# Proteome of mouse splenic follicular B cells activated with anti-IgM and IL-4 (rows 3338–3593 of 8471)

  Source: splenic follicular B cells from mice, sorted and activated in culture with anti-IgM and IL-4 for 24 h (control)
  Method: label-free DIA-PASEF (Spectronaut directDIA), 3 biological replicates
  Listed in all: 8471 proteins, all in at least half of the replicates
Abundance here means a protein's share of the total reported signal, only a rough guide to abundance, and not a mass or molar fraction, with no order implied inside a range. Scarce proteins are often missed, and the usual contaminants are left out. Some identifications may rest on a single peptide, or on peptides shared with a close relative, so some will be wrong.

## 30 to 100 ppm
  Abcb10 [Q9JI39]
  Acot8 [P58137]
  Acp6 [Q8BP40]
  Actr5 [Q80US4]
  Ada [P03958]
  Aim2 [Q91VJ1]
  Akap10 [O88845]
  Akna [Q80VW7]
  Als2 [Q920R0]
  Ap1s1 [P61967]
  Ap5b1 [Q3TAP4]
  Arb2a [Q3TNH5]
  Arih2 [Q9Z1K6]
  Arl2 [Q9D0J4]
  Armc1 [Q9D7A8]
  Arrb2 [Q91YI4]
  Atp2b1 [G5E829]
  Atp6v0a1 [Q9Z1G4]
  Atxn3 [Q9CVD2]
  Bag1 [Q60739]
  Bcas3 [Q8CCN5]
  Bckdk [O55028]
  Bcl2 [P10417]
  Bnip1 [Q6QD59]
  Bola1 [Q9D8S9]
  Bri3bp [Q8BXV2]
  Bsg [P18572]
  Cand2 [Q6ZQ73]
  Capn7 [Q9R1S8]
  Cblb [Q3TTA7]
  Cbr4 [Q91VT4]
  Ccnt1 [Q9QWV9]
  Cep350 [E9Q309]
  Chm [Q9QXG2]
  Ciz1 [A2AN61]
  Clta [O08585]
  Cnot8 [Q9D8X5]
  Cog4 [Q8R1U1]
  Commd4 [Q9CQ02]
  Commd5 [Q8R395]
  Cops7a [Q9CZ04]
  Coq9 [Q8K1Z0]
  Crot [Q9DC50]
  Csnk1g3 [Q8C4X2]
  Cyb5a [P56395]
  Cyth4 [Q80YW0]
  Dbr1 [Q923B1]
  Dcaf5 [Q80T85]
  Dcun1d5 [Q9CXV9]
  Dhcr24 [Q8VCH6]
  Dhrs7 [Q9CXR1]
  Dhx35 [A2ACQ1]
  Dnaaf5 [B9EJR8]
  Dnase2 [P56542]
  Dnm1 [P39053]
  Dtymk [P97930]
  Dynlt1 [P51807]
  Ears2 [Q9CXJ1]
  Ech1 [O35459]
  Ehbp1l1 [Q99MS7]
  Eif4e2 [Q8BMB3]
  Emc2 [Q9CRD2]
  Eny2 [Q9JIX0]
  Ercc4 [Q9QZD4]
  Ezh2 [Q61188]
  Fastkd2 [Q922E6]
  Fastkd5 [Q7TMV3]
  Fbxo22 [Q78JE5]
  Fhip2a [Q8CDM8]
  Focad [A2AKG8]
  Foxo1 [Q9R1E0]
  Fry [E9Q8I9]
  Fyttd1 [Q91Z49]
  Gale [Q8R059]
  Ghitm [Q91VC9]
  Gigyf1 [Q99MR1]
  Glcci1 [Q8K3I9]
  Gm2a [Q60648]
  Gmeb1 [Q9JL60]
  Gmpr2 [Q99L27]
  Gpn1 [Q8VCE2]
  Gpr183 [Q3U6B2]
  Grn [P28798]
  Gtf3c5 [Q8R2T8]
  H6pd [Q8CFX1]
  Haus6 [Q6NV99]
  Hells [Q60848]
  Hira [Q61666]
  Hmgcr [Q01237]
  Hps5 [P59438]
  Hsbp1 [Q9CQZ1]
  Ibtk [Q6ZPR6]
  Imp4 [Q8VHZ7]
  Isca2 [Q9DCB8]
  Itgb1 [P09055]
  Jmjd1c [Q69ZK6]
  Kdm2b [Q6P1G2]
  Kdm6a [O70546]
  Klc2 [O88448]
  Lemd2 [Q6DVA0]
  Lmf2 [Q8C3X8]
  Lrrc20 [Q8CI70]
  Lrrc8c [Q8R502]
  Madd [Q80U28]
  Map3k4 [O08648]
  Map3k5 [O35099]
  Mapkapk2 [P49138]
  Mcat [Q8R3F5]
  Med15 [Q924H2]
  Med16 [Q6PGF3]
  Men1 [O88559]
  Mesd [Q9ERE7]
  Mfap1a/Mfap1b [C0HKD8]
  Mgat1 [P27808]
  Mmut [P16332]
  Mphosph9 [A6H5Y1]
  Mrpl10 [Q3TBW2]
  Mrpl46 [Q9EQI8]
  Msmo1 [Q9CRA4]
  Mtch1 [Q791T5]
  Mtmr1 [Q9Z2C4]
  Mtmr12 [Q80TA6]
  Mtmr4 [Q91XS1]
  Mtnd1 [P03888]
  Mvd [Q99JF5]
  Myl12a [Q6ZWQ9]
  Naa20 [P61600]
  Napb [P28663]
  Ndufa5 [Q9CPP6]
  Ndufa6 [Q9CQZ5]
  Ndufaf7 [Q9CWG8]
  Ndufb4 [Q9CQC7]
  Ndufs5 [Q99LY9]
  Nedd4l [Q8CFI0]
  Nfatc3 [P97305]
  Nfil3 [O08750]
  Nfs1 [Q9Z1J3]
  Nfyb [P63139]
  Nmt2 [O70311]
  Nop53 [Q8BK35]
  Nqo2 [Q9JI75]
  Nr2c2 [P49117]
  Nrde2 [Q80XC6]
  Nsmce3 [Q9CPR8]
  Nsmce4a [G3XA30]
  Nt5dc3 [Q3UHB1]
  Os9 [Q8K2C7]
  Otud7b [B2RUR8]
  P01638, Ig kappa chain V-V region L6
  Pag1 [Q3U1F9]
  Pan2 [Q8BGF7]
  Pank2 [Q7M753]
  Parp2 [O88554]
  Paxip1 [Q6NZQ4]
  Pdpk1 [Q9Z2A0]
  Pggt1b [Q8BUY9]
  Phc2 [Q9QWH1]
  Pias4 [Q9JM05]
  Pigt [Q8BXQ2]
  Pigu [Q8K358]
  Pip4p1 [Q3TWL2]
  Pnpla7 [A2AJ88]
  Poglut1 [Q8BYB9]
  Polb [Q8K409]
  Pole [Q9WVF7]
  Polr1g [Q76KJ5]
  Polr3e [Q9CZT4]
  Ppig [A2AR02]
  Prdm2 [A2A7B5]
  Prkd3 [Q8K1Y2]
  Psd4 [Q8BLR5]
  Psmg3 [Q9CZH3]
  Ptgr1 [Q91YR9]
  Ptpra [P18052]
  Pura [P42669]
  Q6PIU9, Uncharacterized protein FLJ45252 homolog
  Rab3d [P35276]
  Rapgef1 [A0A5F8MPI9]
  Rbck1 [Q9WUB0]
  Rbl2 [Q64700]
  Rdh12 [Q8BYK4]
  Reps1 [O54916]
  Rfx7 [F8VPJ6]
  Rpf1 [Q7TND5]
  Rps27 [Q6ZWU9]
  Rps6ka4 [Q9Z2B9]
  Rras2 [P62071]
  Rrp8 [Q9DB85]
  Rsbn1 [Q80T69]
  Rsf1 [E9PWW9]
  Scaf4 [Q7TSH6]
  Sec11c [Q9D8V7]
  Selenof [Q9ERR7]
  Setd2 [E9Q5F9]
  Sh3glb2 [Q8R3V5]
  Slain2 [Q8CI08]
  Slc25a22 [Q9D6M3]
  Slc25a24 [Q8BMD8]
  Slc28a2 [O88627]
  Slc35e1 [Q8CD26]
  Slc4a1 [P04919]
  Slk [O54988]
  Slx9 [P58468]
  Smg7 [Q5RJH6]
  Snapin [Q9Z266]
  Snx12 [O70493]
  Snx20 [Q9D2Y5]
  St6gal1 [Q64685]
  Stam2 [O88811]
  Stard3 [Q61542]
  Strn4 [P58404]
  Stx12 [Q9ER00]
  Stx6 [Q9JKK1]
  Taf4 [E9QAP7]
  Taf6l [Q8R2K4]
  Tango6 [Q8C3S2]
  Tapbpl [Q8VD31]
  Tbl2 [Q9R099]
  Telo2 [Q9DC40]
  Timm29 [Q8BGX2]
  Tle3 [Q08122]
  Tmbim6 [Q9D2C7]
  Tmc5 [Q32NZ6]
  Tmco1 [Q921L3]
  Tmf1 [B9EKI3]
  Tnip1 [Q9WUU8]
  Tnks1bp1 [P58871]
  Tnrc6b [Q8BKI2]
  Trafd1 [Q3UDK1]
  Trappc12 [Q8K2L8]
  Tsen34 [Q8BMZ5]
  Ttc5 [Q99LG4]
  Ube2v2 [Q9D2M8]
  Ubl4a [P21126]
  Uqcr10 [Q8R1I1]
  Uri1 [Q3TLD5]
  Usp16 [Q99LG0]
  Usp3 [Q91W36]
  Utp23 [Q9CX11]
  Vamp8 [O70404]
  Vars2 [Q3U2A8]
  Vrk2 [Q8BN21]
  Wac [Q924H7]
  Washc1 [Q8VDD8]
  Washc3 [Q9CR27]
  Wdhd1 [P59328]
  Wdr37 [Q8CBE3]
  Wipi2 [Q80W47]
  Yipf4 [Q8C407]
  Ythdf1 [P59326]
  Zbtb7a [O88939]
  Zc3h13 [E9Q784]
  Zc3h18 [Q0P678]
  Znf106 [O88466]
  Znf143 [O70230]
  Znrd2 [P56873]